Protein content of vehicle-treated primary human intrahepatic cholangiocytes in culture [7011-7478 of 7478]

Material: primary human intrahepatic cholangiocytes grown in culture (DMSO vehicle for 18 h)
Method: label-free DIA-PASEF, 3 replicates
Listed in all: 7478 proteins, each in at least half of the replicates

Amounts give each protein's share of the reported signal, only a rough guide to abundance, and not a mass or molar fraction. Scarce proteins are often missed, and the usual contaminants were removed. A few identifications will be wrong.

| gene name | abundance (ppm) |
| --- | --- |
| NEK4 | 3.6 |
| PAPOLG | 3.6 |
| APPBP2 | 3.6 |
| FZD7 | 3.6 |
| BUB1B | 3.6 |
| TADA1 | 3.6 |
| FAM118A | 3.6 |
| ACVRL1 | 3.6 |
| ASXL2 | 3.6 |
| MAFG | 3.6 |
| CHRM2 | 3.6 |
| FEM1B | 3.6 |
| SULF1 | 3.6 |
| CLASRP | 3.6 |
| PLXNB1 | 3.6 |
| PHLDA3 | 3.6 |
| CRACR2A | 3.6 |
| SOS2 | 3.6 |
| CDCA2 | 3.6 |
| JADE2 | 3.6 |
| MSL1 | 3.6 |
| MARCHF7 | 3.6 |
| KLHDC2 | 3.6 |
| ZDHHC21 | 3.6 |
| CCDC71 | 3.6 |
| PIBF1 | 3.6 |
| TBC1D16 | 3.5 |
| UBL3 | 3.5 |
| LRP6 | 3.5 |
| MBD4 | 3.5 |
| MX1 | 3.5 |
| PTP4A1 | 3.5 |
| FAM193B | 3.5 |
| PRMT6 | 3.5 |
| ZBED1 | 3.5 |
| DIP2C | 3.5 |
| CTNNAL1 | 3.5 |
| CSF1 | 3.5 |
| MTMR4 | 3.5 |
| WDR76 | 3.5 |
| FAIM | 3.5 |
| ZNF316 | 3.5 |
| CBLL1 | 3.5 |
| SEPHS2 | 3.5 |
| IFT46 | 3.5 |
| NAA80 | 3.5 |
| PABIR1 | 3.5 |
| ABCC10 | 3.5 |
| CEP89 | 3.5 |
| SDC3 | 3.5 |
| CLCN6 | 3.5 |
| PIK3R3 | 3.4 |
| NSMCE2 | 3.4 |
| GPX3 | 3.4 |
| RGS17 | 3.4 |
| EML5 | 3.4 |
| SPATA33 | 3.4 |
| RC3H1 | 3.4 |
| PEG10 | 3.4 |
| RNF10 | 3.4 |
| DNAJB5 | 3.4 |
| CLU | 3.4 |
| CABIN1 | 3.4 |
| ENPP4 | 3.4 |
| RHOU | 3.4 |
| IL21R | 3.4 |
| EFEMP2 | 3.4 |
| YBEY | 3.4 |
| AMN1 | 3.4 |
| KAT7 | 3.4 |
| VGLL3 | 3.4 |
| AEBP2 | 3.4 |
| RPP25 | 3.4 |
| RRAGA | 3.4 |
| CCNT2 | 3.4 |
| RNFT1 | 3.4 |
| BBS1 | 3.4 |
| PPIP5K1 | 3.4 |
| PHACTR2 | 3.4 |
| ZBTB21 | 3.4 |
| PHTF2 | 3.4 |
| ZFP91 | 3.3 |
| HSD17B8 | 3.3 |
| IQCB1 | 3.3 |
| FAM219A | 3.3 |
| PLXND1 | 3.3 |
| C6orf89 | 3.3 |
| SVBP | 3.3 |
| GANC | 3.3 |
| PTPRM | 3.3 |
| MLH3 | 3.3 |
| FGD6 | 3.3 |
| ZNF24 | 3.3 |
| ARRDC1 | 3.3 |
| TBC1D12 | 3.3 |
| C19orf53 | 3.3 |
| ALDH5A1 | 3.3 |
| BRPF3 | 3.3 |
| ABHD4 | 3.2 |
| KLHL36 | 3.2 |
| SP1 | 3.2 |
| CHST7 | 3.2 |
| FBXL15 | 3.2 |
| CPM | 3.2 |
| MED31 | 3.2 |
| SH3TC1 | 3.2 |
| PLEKHG2 | 3.2 |
| TCF12 | 3.2 |
| COL4A1 | 3.2 |
| ING5 | 3.2 |
| RNF115 | 3.2 |
| METTL22 | 3.2 |
| CDKN1B | 3.2 |
| SOCS3 | 3.2 |
| FBXL4 | 3.2 |
| OSGEPL1 | 3.1 |
| GRK5 | 3.1 |
| BNC1 | 3.1 |
| PRKRIP1 | 3.1 |
| SUPT7L | 3.1 |
| NCOA6 | 3.1 |
| H2AC20/H2AC18 | 3.1 |
| HAS1 | 3.1 |
| CLIP3 | 3.1 |
| UBXN2A | 3.1 |
| NFATC3 | 3.1 |
| AXIN1 | 3.1 |
| LIMD2 | 3.1 |
| RBL2 | 3.1 |
| NMES1 | 3.1 |
| CKAP2 | 3.1 |
| SLC25A40 | 3.1 |
| ST6GALNAC4 | 3.1 |
| RIT1 | 3.1 |
| CARD6 | 3.1 |
| DGKQ | 3.1 |
| C2CD3 | 3.1 |
| TMEM9 | 3.1 |
| GLRX2 | 3.1 |
| GDPGP1 | 3.1 |
| FABP3 | 3.1 |
| CEP78 | 3.1 |
| CENPQ | 3.1 |
| NEK6 | 3.1 |
| KIF16B | 3.1 |
| BTD | 3.1 |
| MICA | 3.1 |
| NEIL2 | 3.1 |
| DTWD1 | 3 |
| CCM2 | 3 |
| ATP10D | 3 |
| RIMKLB | 3 |
| LETM2 | 3 |
| AFG1L | 3 |
| LDB1 | 3 |
| CNOT8 | 3 |
| PER1 | 3 |
| ZZZ3 | 3 |
| TRPV4 | 3 |
| SHC3 | 3 |
| SLC39A8 | 3 |
| ZNF185 | 3 |
| ZNF217 | 3 |
| DYNLL2 | 3 |
| TUBE1 | 3 |
| TAF9B | 3 |
| CEP120 | 3 |
| AMZ2 | 3 |
| SUPT20H | 2.9 |
| FKTN | 2.9 |
| SLC25A17 | 2.9 |
| DHX40 | 2.9 |
| HERC3 | 2.9 |
| GRAMD4 | 2.9 |
| ARL5B | 2.9 |
| CHAF1B | 2.9 |
| JMJD1C | 2.9 |
| WDTC1 | 2.9 |
| RBFA | 2.9 |
| ELOVL4 | 2.9 |
| FAM13A | 2.9 |
| GATA4 | 2.9 |
| GSE1 | 2.9 |
| FBXO2 | 2.9 |
| ATAT1 | 2.9 |
| TAF3 | 2.9 |
| LEPROTL1 | 2.9 |
| SH3BP5 | 2.9 |
| PDCD7 | 2.9 |
| RXRA | 2.9 |
| CEP290 | 2.9 |
| KMT2D | 2.9 |
| BNIP3 | 2.9 |
| PAN2 | 2.9 |
| ARL14EP | 2.9 |
| SLC2A13 | 2.9 |
| ZNF516 | 2.9 |
| FHIP1B | 2.8 |
| IFI30 | 2.8 |
| FGD1 | 2.8 |
| STK32C | 2.8 |
| LGALSL | 2.8 |
| QSER1 | 2.8 |
| AKIRIN2 | 2.8 |
| CD274 | 2.8 |
| SREK1IP1 | 2.8 |
| JAK3 | 2.8 |
| RSBN1 | 2.8 |
| AREG | 2.8 |
| TCF3 | 2.8 |
| C1orf174 | 2.8 |
| MMP15 | 2.8 |
| NCR3LG1 | 2.8 |
| PICK1 | 2.8 |
| PCDH9 | 2.8 |
| KBTBD2 | 2.8 |
| FRA10AC1 | 2.7 |
| CHST12 | 2.7 |
| KCNAB2 | 2.7 |
| EEPD1 | 2.7 |
| DDX60L | 2.7 |
| PTPN18 | 2.7 |
| SH2D5 | 2.7 |
| DNAH2 | 2.7 |
| ANGEL1 | 2.7 |
| DTX2 | 2.7 |
| RAB3A | 2.7 |
| USP46 | 2.7 |
| KATNIP | 2.7 |
| MCRIP2 | 2.7 |
| DGAT1 | 2.7 |
| AMBRA1 | 2.7 |
| TCEAL1 | 2.7 |
| MYO1D | 2.7 |
| GPAT3 | 2.7 |
| TM7SF2 | 2.7 |
| FOSL1 | 2.7 |
| RTKN | 2.7 |
| CENPC | 2.7 |
| BDKRB1 | 2.6 |
| USP54 | 2.6 |
| PIK3CD | 2.6 |
| SHROOM4 | 2.6 |
| RPUSD4 | 2.6 |
| RAD17 | 2.6 |
| MAZ | 2.6 |
| ZNF451 | 2.6 |
| ELFN2 | 2.6 |
| GXYLT2 | 2.6 |
| SCOC | 2.6 |
| OFD1 | 2.6 |
| R3HCC1L | 2.6 |
| KANSL3 | 2.6 |
| MBTPS1 | 2.6 |
| FERRY3 | 2.5 |
| ASPM | 2.5 |
| DEPTOR | 2.5 |
| ABITRAM | 2.5 |
| STK17B | 2.5 |
| LRCH2 | 2.5 |
| COQ5 | 2.5 |
| CHFR | 2.5 |
| CMTR2 | 2.5 |
| ZNF574 | 2.5 |
| CCSER2 | 2.5 |
| ZNF503/ZNF703 | 2.5 |
| GULP1 | 2.5 |
| DESI1 | 2.4 |
| SREBF1 | 2.4 |
| PPP4R3B | 2.4 |
| JAG1 | 2.4 |
| MT-CO3 | 2.4 |
| BCLAF3 | 2.4 |
| SLC35F5 | 2.4 |
| KCTD17 | 2.4 |
| HACE1 | 2.4 |
| ZNF532 | 2.4 |
| PIGQ | 2.4 |
| FAM120C | 2.4 |
| AP1AR | 2.4 |
| ID3 | 2.4 |
| NTAQ1 | 2.4 |
| SAMTOR | 2.4 |
| KHNYN | 2.4 |
| TOPBP1 | 2.3 |
| ABCC3 | 2.3 |
| ZNF567 | 2.3 |
| ODF2 | 2.3 |
| JMJD8 | 2.3 |
| RESF1 | 2.3 |
| VEPH1 | 2.3 |
| THAP12 | 2.3 |
| CACUL1 | 2.3 |
| EPC1 | 2.3 |
| WDR89 | 2.3 |
| ZNF384 | 2.3 |
| TRPS1 | 2.3 |
| CAND2 | 2.2 |
| DEF8 | 2.2 |
| SLC12A6 | 2.2 |
| AGAP1 | 2.2 |
| SMUG1 | 2.2 |
| IDS | 2.2 |
| TMEM260 | 2.2 |
| ARV1 | 2.2 |
| GLI3 | 2.2 |
| SAV1 | 2.2 |
| PATZ1 | 2.2 |
| PARP2 | 2.2 |
| SEPSECS | 2.2 |
| C1orf21 | 2.2 |
| SHB | 2.2 |
| PFKFB4 | 2.2 |
| KCTD15 | 2.2 |
| PCNX3 | 2.2 |
| PLEKHG3 | 2.2 |
| ITPKA | 2.2 |
| SP2 | 2.2 |
| RTTN | 2.2 |
| BTN3A2 | 2.1 |
| UPF3A | 2.1 |
| SH3BGRL2 | 2.1 |
| TRPC4 | 2.1 |
| CDK10 | 2.1 |
| LMBRD2 | 2.1 |
| HTRA1 | 2.1 |
| ZRSR2P1/ZRSR2 | 2.1 |
| CCNB2 | 2.1 |
| KIF3C | 2.1 |
| SMIM13 | 2.1 |
| SFR1 | 2.1 |
| SIAH1 | 2.1 |
| FKBPL | 2.1 |
| RPGR | 2.1 |
| LRRC17 | 2.1 |
| PAN3 | 2.1 |
| PABIR2 | 2 |
| SREBF2 | 2 |
| RP9 | 2 |
| AP1S3 | 2 |
| OBSL1 | 2 |
| USP35 | 2 |
| COQ6 | 2 |
| STX11 | 2 |
| PAMR1 | 2 |
| SMIM12 | 2 |
| CEP76 | 2 |
| KATNBL1 | 2 |
| COA1 | 2 |
| CLOCK | 2 |
| ZBTB11 | 2 |
| FBXO42 | 2 |
| NSD1 | 2 |
| MTG2 | 2 |
| PRKCE | 1.9 |
| CLEC16A | 1.9 |
| TCEAL8 | 1.9 |
| SCN9A/SCN3A | 1.9 |
| CARD11 | 1.9 |
| SMIM8 | 1.9 |
| MERTK | 1.9 |
| NDUFAF6 | 1.9 |
| ARSJ | 1.9 |
| MRPL42 | 1.9 |
| KAT5 | 1.9 |
| SLC27A3 | 1.9 |
| SULF2 | 1.9 |
| IGFBP6 | 1.9 |
| KNL1 | 1.8 |
| RNF34 | 1.8 |
| ZNF644 | 1.8 |
| ANKRD11 | 1.8 |
| ZBTB20 | 1.8 |
| TNK2 | 1.8 |
| ULBP3 | 1.8 |
| FBXO6 | 1.8 |
| LRP5 | 1.8 |
| ATP5IF1 | 1.8 |
| TSPAN5 | 1.8 |
| PLEKHN1 | 1.8 |
| XYLB | 1.8 |
| LIN54 | 1.8 |
| WHR1 | 1.8 |
| GDF15 | 1.8 |
| SHQ1 | 1.7 |
| RBIS | 1.7 |
| HIVEP2 | 1.7 |
| SLC15A3 | 1.7 |
| PRELID3B | 1.7 |
| RUSC2 | 1.7 |
| PLAAT4 | 1.7 |
| ULK1 | 1.7 |
| CUL9 | 1.7 |
| CAB39L | 1.7 |
| BLOC1S6 | 1.7 |
| RGS12 | 1.7 |
| ZNF668 | 1.7 |
| FST | 1.7 |
| PTPN13 | 1.7 |
| DEPDC5 | 1.6 |
| DTD2 | 1.6 |
| TSHZ3 | 1.6 |
| GALNT6 | 1.6 |
| CENPF | 1.6 |
| GTF3A | 1.6 |
| SLC35D2 | 1.6 |
| KIAA0513 | 1.6 |
| BBS9 | 1.6 |
| SLC25A35 | 1.6 |
| PCGF6 | 1.6 |
| PTBP2 | 1.6 |
| RGL1 | 1.5 |
| CPPED1 | 1.5 |
| SKIL | 1.5 |
| USP38 | 1.5 |
| UCK1 | 1.5 |
| MAF1 | 1.5 |
| IFT81 | 1.5 |
| ELF1 | 1.5 |
| ZFP64 | 1.4 |
| SGCE | 1.4 |
| TCEANC2 | 1.4 |
| APBA3 | 1.4 |
| CRMP1 | 1.4 |
| CNEP1R1 | 1.4 |
| ATF2 | 1.4 |
| MTRF1L | 1.3 |
| REPIN1 | 1.3 |
| N4BP2L2 | 1.3 |
| CCDC82 | 1.3 |
| E2F3 | 1.3 |
| ANAPC11 | 1.3 |
| POMT2 | 1.3 |
| BTBD8 | 1.2 |
| RNF5 | 1.2 |
| RILP | 1.2 |
| CASC3 | 1.2 |
| USP12 | 1.2 |
| FAT4 | 1.2 |
| ANKS6 | 1.2 |
| IGF2 | 1.2 |
| PRR14L | 1.1 |
| FAM117B | 1.1 |
| ETV3 | 1.1 |
| NPHP4 | 1.1 |
| ARHGEF10L | 1.1 |
| TCHP | 1.1 |
| RHOQ | 1 |
| LRP12 | 1 |
| CNST | 1 |
| ACSL5 | 1 |
| TMCC3 | 0.99 |
| DNMT3A | 0.98 |
| RGS3 | 0.97 |
| ERCC8 | 0.96 |
| TLK1 | 0.96 |
| CYP27A1 | 0.95 |
| CNNM2 | 0.85 |
| LZTS2 | 0.78 |
| LNX2 | 0.78 |
| GPATCH2 | 0.77 |
| TRAF3IP2 | 0.77 |
| MUC2 | 0.7 |
| RFXANK | 0.7 |
| HMGN5 | 0.67 |
| RPS6KA2 | 0.59 |
| SBNO2 | 0.43 |
| MTF1 | 0.22 |